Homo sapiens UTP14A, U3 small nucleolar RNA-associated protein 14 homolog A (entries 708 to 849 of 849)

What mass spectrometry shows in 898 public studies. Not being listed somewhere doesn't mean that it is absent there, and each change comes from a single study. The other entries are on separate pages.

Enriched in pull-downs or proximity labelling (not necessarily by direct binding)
• tagged-bait pull-downs from human Flp-In T-REx 293 cells | ADAR1 p150 wild-type bait vs GFP control bait, interferon treated | quantified only in p150 WT IFN (n=3)
• BioID proximity-labeling pull-downs from human Flp-In T-REx 293 cells | BirA-ADAR1 p110 vs BirA-GFP, both interferon alpha 2a treated | quantified only in p110 IFN (n=3)
• chromatin immunoprecipitates from doxycycline-induced human H9-TCF7L1 embryonic stem cells | anti-FLAG (FLAG-TCF7L1) pull-down vs IgG control | 9.1x (n=3)
• anti-HA pull-downs from formaldehyde-crosslinked human HAP1 cells | SRBD1-HA pull-down vs parental cells without HA tag | 4x (n=4)
• UV-crosslinked human HCT116 cells, RNA-crosslinked proteins released by targeted RNase H digestion | RNase H digestion of 5' ETS of 45S rRNA vs no RNase H | 2.6x (n=5)
• anti-GFP pull-downs from human HCT116 cells | UTP4-GFP pull-down vs control | 5.2x (n=3)
• anti-GFP pull-downs from human HCT116 cells | PES1-GFP pull-down vs untagged control | 4.5x (n=5)
• streptavidin pull-downs from human HCT116 cells | RPN11-tag pull-down vs untagged wild-type control, both crosslinked | quantified only in RPN11 bait (n=2)
• streptavidin pull-downs from human HCT116 cells | RPN11-biotin pull-down vs untagged wild-type control, not crosslinked | quantified only in RPN11 bait (n=2)
• StrepTactin pull-downs from human HEK293 Flp-In T-REx cells | wild-type FUBI-eS30-StHA pull-down vs HASt-GFP pull-down | quantified only in FUBI-eS30 WT (n=3)
• StrepTactin pull-downs from human HEK293 Flp-In T-REx cells | G73,74A FUBI-eS30-StHA pull-down vs HASt-GFP pull-down | quantified only in G73,74A mutant (n=3)
• StrepTactin pull-downs from human HEK293 Flp-In T-REx cells | G74V FUBI-eS30-StHA pull-down vs HASt-GFP pull-down | quantified only in G74V mutant (n=3)
• streptavidin pull-downs from human HEK293 cells | EHMT2-BirA*Flag pull-down vs BirA*Flag alone | 8.6x (n=3)
• anti-Flag pull-downs from human HEK293 cells stably expressing Flag vector or Flag-GNL3 | Flag-GNL3 pull-down vs Flag vector control pull-down | quantified only in Flag-GNL3 (n=3)
• streptavidin pull-downs of biotinylated proteins from human HEK293T cells | N-terminal BirA-PAX3-FOXO1 proximity labelling vs BirA alone | 5x (n=4)
• streptavidin pull-downs of biotinylated proteins from human HEK293T cells | C-terminal BirA-PAX3-FOXO1 proximity labelling vs BirA alone | 4.5x (n=4)
• anti-GFP chromatin pull-downs from human HEK293T cells with doxycycline-induced GFP-tagged protein | ZBTB7A-GFP pull-down vs GFP alone | quantified only in ZBTB7A-GFP (n=2)
• streptavidin pull-downs from human HEK293T cells expressing TurboID, treated with biotin | TurboID-FOXQ1 pull-down vs TurboID alone | quantified only in TurboID-FOXQ1 (n=4)
• streptavidin pull-downs from human 293T cells expressing TurboID | TurboID-FOXN4 pull-down vs TurboID alone | 3.7x (n=3)
• BioID streptavidin pull-downs from human HEK293T cells | TRMT112-BirA* pull-down vs eGFP-BirA* | 3.8x (n=5)
• pull-downs from human HEK293T cells transfected with Flag-TurboID fusion constructs | MBP-Flag-TurboID pull-down vs Flag-TurboID alone | 15x (n=3)
• anti-FLAG pull-downs from human HEK293T cells transfected with N-terminal Strep-Flag-tagged constructs | CEP70 CC1-2 fragment pull-down vs RAF1 control pull-down | 2.9x (n=6)
• anti-dsRNA antibody pull-downs from RNase T1-treated human HEK293T cell lysate | K1 anti-dsRNA antibody pull-down vs control, after RNase T1 treatment | quantified only in K1 antibody (n=4)
• anti-GFP pull-downs from human MDA-MB-231 breast cancer cells stably expressing GFP or GFP-PRICKLE1 | GFP-PRICKLE1 pull-down vs GFP alone | quantified only in GFP-PRICKLE1 (n=2)
• streptavidin pull-downs of biotinylated proteins from human MRC-5/hTERT lung fibroblasts expressing TurboID fusions | IRF9-TurboID vs TurboID-GFP, both with IFN-α2 for 20 min | 9.3x (n=3)
• streptavidin pull-downs of biotinylated proteins from human MRC-5/hTERT lung fibroblasts expressing TurboID fusions | IRF9-TurboID vs TurboID-GFP, both with IFN-α2 for 120 min | 11x (n=3)
• GFP-Trap pull-downs from human U2OS cells with doxycycline-inducible GFP-FAM111 constructs | GFP-FAM111A wild type with doxycycline vs no doxycycline | 3.5x (n=3)
• pull-downs from lysates of BRCA1-corrected human UWB1.289 ovarian cancer cells | MXP probe pull-down vs DMSO beads | quantified only in Corrected MXP (n=2)
• pull-downs from lysates of BRCA1-corrected human UWB1.289 ovarian cancer cells | MXP probe pull-down vs negative-control probe MXP-NC | quantified only in Corrected MXP (n=2)

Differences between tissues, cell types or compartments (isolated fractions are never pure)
• Homo sapiens | embryonal carcinoma cells vs foreskin fibroblasts | quantified only in EC cells (n=3)
• Homo sapiens CD4+ T cells | nucleus vs cytosol, resting cells | 8.8x higher (n=3)
• cortical brain tissue of healthy adult humans | isolated cerebral vessels vs bulk cortical tissue | 6.5x higher (n=4)
• Homo sapiens cultured cells | nucleus vs cytoplasm in mock-infected cells | 4000x higher (n=4)
• laser-microdissected epithelial cells from human fallopian tube lesions and high-grade serous carcinoma | FOXJ1-positive vs FOXJ1-negative epithelium | 1.6x lower (n=25)
• Homo sapiens | fibroblasts vs iPSCs | 1.8x lower (n=3)
• Homo sapiens | foreskin fibroblasts vs H9 embryonic stem cells | 1.4x lower (n=3)
• Homo sapiens | foreskin fibroblasts vs HS980 embryonic stem cells | 1.8x lower (n=3)
• Homo sapiens foreskin fibroblasts | nuclear vs cytoplasmic fraction, mock-infected | 41x higher (n=3)
• Homo sapiens HEK293F cells | nuclear fraction vs cytoplasmic fraction | quantified only in nucleus input (n=4)
• human HEK293T cells expressing cleavable epitope-tagged REEP5 | microsomes vs cell lysate | 1.8x higher (n=3)
• Homo sapiens | HLE cells vs PH5CH hepatocytes | 1.5x higher (n=3)
• Homo sapiens | Huh-7 Lunet hepatoma cells vs HEK293 cells | 6.7x lower (n=4)
• Homo sapiens | HUVECs vs iPSCs | 2.5x lower (n=3)
• Homo sapiens | KURAMOCHI vs OVSAHO cells | 2.1x lower (n=6)
• sorted cells of the IDH1-mutant astrocytoma-derived line LGG275 after growth factor withdrawal | CD44-negative GLAST-negative oligodendrocyte-like cells vs CD44-positive GLAST-positive astrocyte-like cells | 1.7x higher (n=3)
• human neural stem cells | nucleus vs whole cell input | 3.3x higher (n=4)
• human neural stem cells | nucleus vs cytosol | 4.1x higher (n=4)
• Homo sapiens | PC3 vs 22RV1 cells, both vehicle controls in full medium | 2x higher (n=2)
• Homo sapiens | SCC-25 cells vs HSC-6 cells | 1.9x lower (n=3)

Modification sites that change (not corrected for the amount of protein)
• S14 phosphorylation (Q9BVJ6): human HCT116 cells | Salmonella infection for 2 h vs 30 min | 1.6x higher (n=3)
• S14 phosphorylation (Q9BVJ6): human MIA PaCa-2 pancreatic cancer cells | MRTX1257 (24 h) vs DMSO | 1.9x higher (n=4)
• S14 phosphorylation (Q9BVJ6): human pancreatic ductal adenocarcinoma cells | copanlisib (24 h) vs vehicle control (24 h) | 1.8x lower (n=3)
• S14 phosphorylation (Q9BVJ6): human pancreatic ductal adenocarcinoma cells | copanlisib plus subasumstat (24 h) vs vehicle control (24 h) | 1.9x lower (n=3)
• S29 phosphorylation (Q9BVJ6): human foreskin fibroblast HFF-1 cells | monkeypox virus infection (24 h) vs mock | 9.1x lower (n=5)
• S29 phosphorylation (Q9BVJ6): human pluripotent stem cells differentiating into cerebral organoids | 8 days vs 0 min of differentiation | 1.3x lower (n=4)
• S29 phosphorylation (Q9BVJ6): human SW-480 colorectal adenocarcinoma cells | LB-100 (4 µM, 12 h) vs untreated | 2x lower (n=4)
• S29 and/or S31 phosphorylation (Q9BVJ6): differentiated human SGBS adipocytes at day 12 | 2 µM rosiglitazone vs solvent control | 6.8x lower (n=4)
• S31 phosphorylation (Q9BVJ6): human foreskin fibroblast HFF-1 cells | monkeypox virus infection (24 h) vs mock | 6.4x lower (n=5)
• S31 phosphorylation (Q9BVJ6): human liver cancer cells | PIM3 overexpression vs control | 3.5x higher (n=3)
• S31 phosphorylation (Q9BVJ6): human SW-480 colorectal adenocarcinoma cells | LB-100 (4 µM, 12 h) vs untreated | 2.1x lower (n=4)
• S341 and/or S343 phosphorylation (Q9BVJ6): differentiated human SGBS adipocytes at day 12 | 2 µM rosiglitazone vs solvent control | 5.5x lower (n=4)
• S341 and/or S343 phosphorylation (Q9BVJ6): differentiated human SGBS adipocytes at day 12 vs human SGBS preadipocytes | differentiated adipocytes (solvent) vs preadipocytes | 4.4x higher (n=4)
• S405 phosphorylation (Q9BVJ6): human OVCAR5 ovarian cancer cells | cisplatin for 24 h vs untreated, V5-CT45 cells | 4x higher (n=4)
• S405 phosphorylation (Q9BVJ6): differentiated human SGBS adipocytes at day 12 | 2 µM rosiglitazone vs solvent control | 1.7x higher (n=4)
• S405 and/or S407 phosphorylation (Q9BVJ6): human retinal pigment epithelial cells | okadaic acid vs untreated | 1.4x lower (n=3)
• S407 phosphorylation (Q9BVJ6): human Jurkat T cells | activation for 6 h vs unstimulated | 1.9x higher (n=3)
• S407 phosphorylation (Q9BVJ6): human OVCAR5 ovarian cancer cells | cisplatin for 24 h vs untreated, V5-CT45 cells | 3.9x higher (n=4)
• S434 phosphorylation (Q9BVJ6): human BT-474 cells | 10% serum (10 min) vs untreated | 2.1x higher (n=4)
• S434 phosphorylation (Q9BVJ6): human cardiac myocytes (HCM) in culture | 10% serum (10 min) vs untreated | 7.2x higher (n=4)
• S434 phosphorylation (Q9BVJ6): human DLD-1 cells | 10% serum (10 min) vs untreated | 4.8x higher (n=4)
• S434 phosphorylation (Q9BVJ6): human HaCaT cells | 10% serum (10 min) vs untreated | 2.4x higher (n=4)
• S434 phosphorylation (Q9BVJ6): human hepatocellular carcinoma cells, phosphopeptide-enriched | glucagon vs vehicle | 5.2x higher (n=4)
• S434 phosphorylation (Q9BVJ6): human ML-1 cells | 10% serum (10 min) vs untreated | 2.6x higher (n=4)
• S434 phosphorylation (Q9BVJ6): human retinal pigment epithelial cells | USP7 inhibitor (2 h) vs untreated | 1.6x higher (n=3)
• S434 phosphorylation (Q9BVJ6): human retinal pigment epithelial cells | USP7 inhibitor (4 h) vs untreated | 1.7x higher (n=2)
• S434 phosphorylation (Q9BVJ6): human retinal pigment epithelial cells | okadaic acid vs untreated | 2.9x higher (n=3)
• S434 phosphorylation (Q9BVJ6): human SW-480 colorectal adenocarcinoma cells | LB-100 (4 µM, 12 h) vs untreated | 5x higher (n=4)
• S437 phosphorylation (Q9BVJ6): human A549 cells | HBSS starvation (1 h) vs fed DMEM | 2.3x higher (n=6)
• S437 phosphorylation (Q9BVJ6): human ACHN kidney cancer cells with RICTOR shRNA vs human ACHN kidney cancer cells with scrambled shRNA | RICTOR shRNA vs scrambled shRNA, both after ionizing irradiation | 2.6x higher (n=4)
• S437 phosphorylation (Q9BVJ6): human BL-2 Burkitt lymphoma cells | 30 min anti-IgM stimulation vs unstimulated, both with DMSO solvent | 3.2x higher (n=2)
• S437 phosphorylation (Q9BVJ6): human HaCaT cells | 10% serum (10 min) vs untreated | 3.3x higher (n=4)
• S437 phosphorylation (Q9BVJ6): human HCT116 cells | Salmonella infection (30 min) vs uninfected | 4.9x higher (n=3)
• S437 phosphorylation (Q9BVJ6): human HCT116 cells | Salmonella infection (2 h) vs uninfected | 3.1x higher (n=3)
• S437 phosphorylation (Q9BVJ6): human HCT116 cells | Salmonella infection for 2 h vs 30 min | 1.5x lower (n=3)
• S437 phosphorylation (Q9BVJ6): human Jurkat T cells | activation for 15 min vs unstimulated | 3.5x higher (n=3)
• S437 phosphorylation (Q9BVJ6): human OVCAR5 ovarian cancer cells | cisplatin for 24 h vs untreated, V5-CT45 cells | 1.6x higher (n=4)
• S437 phosphorylation (Q9BVJ6): human PANC-1 pancreatic carcinoma cells | vvDD-IL2 vaccinia virus infection vs mock | 1.4x higher (n=4)
• S437 phosphorylation (Q9BVJ6): human retinal pigment epithelial cells | USP7 inhibitor (2 h) vs untreated | 1.4x higher (n=3)
• S437 phosphorylation (Q9BVJ6): human retinal pigment epithelial cells | USP7 inhibitor (4 h) vs untreated | 1.4x higher (n=2)
• S437 phosphorylation (Q9BVJ6): human retinal pigment epithelial cells | okadaic acid vs untreated | 2.6x higher (n=3)
• S437 phosphorylation (Q9BVJ6): human skin-derived mast cells cultured from skin | SCF (8 min) vs untreated | quantified only in SCF 8 min (n=3)
• S437 phosphorylation (Q9BVJ6): human skin-derived mast cells cultured from skin | SCF (30 min) vs untreated | quantified only in SCF 30 min (n=3)
• S437 phosphorylation (Q9BVJ6): human skin-derived mast cells cultured from foreskin tissue | SCF (8 min) vs untreated | quantified only in SCF 8 min (n=3)
• S437 phosphorylation (Q9BVJ6): human skin-derived mast cells cultured from foreskin tissue | SCF (30 min) vs untreated | quantified only in SCF 30 min (n=3)
• S437 phosphorylation (Q9BVJ6): human pluripotent stem cells differentiating into cerebral organoids | 8 days vs 0 min of differentiation | 1.7x lower (n=4)
• S437 phosphorylation (Q9BVJ6): human SW-480 colorectal adenocarcinoma cells | LB-100 (4 µM, 12 h) vs untreated | 3.6x higher (n=4)
• S437 phosphorylation (Q9BVJ6): human T24 bladder cancer cells | hypoxia and glucose deprivation vs normoxia and glucose-replete | 2x lower (n=3)
• S445 phosphorylation (Q9BVJ6): human OVCAR5 ovarian cancer cells | cisplatin for 24 h vs untreated, V5 control cells | 2x higher (n=4)
• S445 phosphorylation (Q9BVJ6): human OVCAR5 ovarian cancer cells | cisplatin for 24 h vs untreated, V5-CT45 cells | 2.2x higher (n=4)
• S445 phosphorylation (Q9BVJ6): human RPE-1 retinal pigment epithelial cells | DYRK1A(WT)-SFB overexpression vs parental | 4.3x lower (n=4)
• S445 phosphorylation (Q9BVJ6): human RPE-1 retinal pigment epithelial cells | kinase-dead DYRK1A(K188R)-SFB vs wild-type DYRK1A-SFB overexpression | 3.9x higher (n=4)
• S445 phosphorylation (Q9BVJ6): human pluripotent stem cells differentiating into cerebral organoids | 8 days vs 0 min of differentiation | 1.7x lower (n=4)
• S445 phosphorylation (Q9BVJ6): human U2OS osteosarcoma cells | ionizing irradiation vs untreated, urea lysis | 2.8x higher (n=3)
• S445 phosphorylation (Q9BVJ6): human U2OS osteosarcoma cells | ionizing irradiation vs untreated, RNA-Bee lysis | 3.2x higher (n=3)
• S453 phosphorylation (Q9BVJ6): human HCT116 cells | Salmonella infection for 2 h vs 30 min | 1.8x higher (n=3)
• S453 phosphorylation (Q9BVJ6): human Jurkat T cells | activation for 6 h vs unstimulated | 3.2x higher (n=3)
• S453 phosphorylation (Q9BVJ6): human Jurkat T cells | activation for 18 h vs unstimulated | 2.1x higher (n=3)
• S453 phosphorylation (Q9BVJ6): human MIA PaCa-2 pancreatic cancer cells | MRTX1257 (24 h) vs DMSO | 2x higher (n=4)
• S453 phosphorylation (Q9BVJ6): human PANC-1 pancreatic carcinoma cells | vvDD-IL2 vaccinia virus infection vs mock | 1.4x higher (n=4)
• S453 phosphorylation (Q9BVJ6): human RPE1 epithelial cells | DYRK1B-SFB overexpression (doxycycline, 36 h) vs DYRK1B control line | 1.9x lower (n=2)
• S453 phosphorylation (Q9BVJ6): human pluripotent stem cells differentiating into cerebral organoids | 1 day vs 0 min of differentiation | 1.4x lower (n=4)
• S453 phosphorylation (Q9BVJ6): human pluripotent stem cells differentiating into cerebral organoids | 8 days vs 0 min of differentiation | 2.2x lower (n=4)
• S453 phosphorylation (Q9BVJ6): human U2OS osteosarcoma cells | ionizing irradiation vs untreated, urea lysis | 6.6x higher (n=3)
• S453 phosphorylation (Q9BVJ6): human U2OS osteosarcoma cells | ionizing irradiation vs untreated, RNA-Bee lysis | 6.4x higher (n=3)
• S453 phosphorylation (Q9BVJ6): human U937 cells (control clones) | TNF plus Smac mimetic plus IDN-6556 vs TNF plus Smac mimetic (3 h) | 3x lower (n=7)
• S52 phosphorylation (Q9BVJ6): human BL-2 Burkitt lymphoma cells | 30 min anti-IgM stimulation vs unstimulated, both with DMSO solvent | 1.7x lower (n=2)
• S52 phosphorylation (Q9BVJ6): human PANC-1 pancreatic carcinoma cells | vvDD-IL2 vaccinia virus infection vs mock | 1.6x lower (n=4)
• S52 phosphorylation (Q9BVJ6): human pancreatic ductal adenocarcinoma cells | copanlisib (24 h) vs vehicle control (24 h) | 2.2x lower (n=3)
• S52 phosphorylation (Q9BVJ6): human retinal pigment epithelial cells | okadaic acid vs untreated | 1.4x higher (n=3)
• S52 phosphorylation (Q9BVJ6): human SW-480 colorectal adenocarcinoma cells | LB-100 (4 µM, 12 h) vs untreated | 2x higher (n=4)
• S569 phosphorylation (Q9BVJ6): human BL-2 Burkitt lymphoma cells | 30 min anti-IgM stimulation vs unstimulated, both with DMSO solvent | 1.3x lower (n=2)
• S569 phosphorylation (Q9BVJ6): human cardiac myocytes (HCM) in culture | 10% serum (10 min) vs untreated | 4.6x higher (n=4)
• S569 phosphorylation (Q9BVJ6): human HCT116 cells | Salmonella infection (2 h) vs uninfected | 1.9x lower (n=3)
• S569 phosphorylation (Q9BVJ6): human MIA PaCa-2 pancreatic cancer cells | MRTX1257 (24 h) vs DMSO | 1.6x lower (n=4)
• S569 phosphorylation (Q9BVJ6): human OVCAR5 ovarian cancer cells | cisplatin for 24 h vs untreated, V5 control cells | 3.3x lower (n=4)
• S569 phosphorylation (Q9BVJ6): human OVCAR5 ovarian cancer cells | cisplatin for 24 h vs untreated, V5-CT45 cells | 2.7x lower (n=4)
• S569 phosphorylation (Q9BVJ6): human PANC-1 pancreatic carcinoma cells | vvDD-IL2 vaccinia virus infection vs mock | 1.7x lower (n=4)
• S569 phosphorylation (Q9BVJ6): human pancreatic ductal adenocarcinoma cells | copanlisib plus subasumstat (24 h) vs vehicle control (24 h) | 2.2x lower (n=3)
• S569 phosphorylation (Q9BVJ6): human pluripotent stem cells differentiating into cerebral organoids | 4 days vs 0 min of differentiation | 1.5x lower (n=4)
• S569 phosphorylation (Q9BVJ6): human pluripotent stem cells differentiating into cerebral organoids | 8 days vs 0 min of differentiation | 1.8x lower (n=4)
• S569 phosphorylation (Q9BVJ6): human SW-480 colorectal adenocarcinoma cells | LB-100 (4 µM, 12 h) vs untreated | 2.2x higher (n=4)
• S77 phosphorylation (Q9BVJ6): human BL-2 Burkitt lymphoma cells | 30 min anti-IgM stimulation vs unstimulated, both with DMSO solvent | 1.4x lower (n=2)
• T205 phosphorylation (Q9BVJ6): human BL-2 Burkitt lymphoma cells | 30 min anti-IgM stimulation vs unstimulated, both with DMSO solvent | 1.3x higher (n=2)
• T448 phosphorylation (Q9BVJ6): human RPE-1 retinal pigment epithelial cells | DYRK1A(WT)-SFB overexpression vs parental | 4.1x lower (n=4)
• T448 phosphorylation (Q9BVJ6): human RPE-1 retinal pigment epithelial cells | kinase-dead DYRK1A(K188R)-SFB vs wild-type DYRK1A-SFB overexpression | 4x higher (n=4)
• T541 phosphorylation (Q9BVJ6): human pancreatic ductal adenocarcinoma cells | copanlisib (24 h) vs vehicle control (24 h) | 2.9x lower (n=3)
• T541 phosphorylation (Q9BVJ6): human pancreatic ductal adenocarcinoma cells | copanlisib plus subasumstat (24 h) vs vehicle control (24 h) | 2.7x lower (n=3)
• T541 phosphorylation (Q9BVJ6): human pluripotent stem cells differentiating into cerebral organoids | 4 days vs 0 min of differentiation | 2.1x lower (n=4)
• T541 phosphorylation (Q9BVJ6): human pluripotent stem cells differentiating into cerebral organoids | 8 days vs 0 min of differentiation | 2.5x lower (n=4)
• T567 phosphorylation (Q9BVJ6): human RPE-1 retinal pigment epithelial cells | DYRK1A(WT)-SFB overexpression vs parental | 1.7x lower (n=4)
• T567 phosphorylation (Q9BVJ6): human RPE-1 retinal pigment epithelial cells | kinase-dead DYRK1A(K188R)-SFB vs wild-type DYRK1A-SFB overexpression | 1.9x higher (n=4)
• Y315 phosphorylation (Q9BVJ6): human BL-2 Burkitt lymphoma cells | 30 min anti-IgM stimulation vs unstimulated, both with DMSO solvent | 2.4x higher (n=2)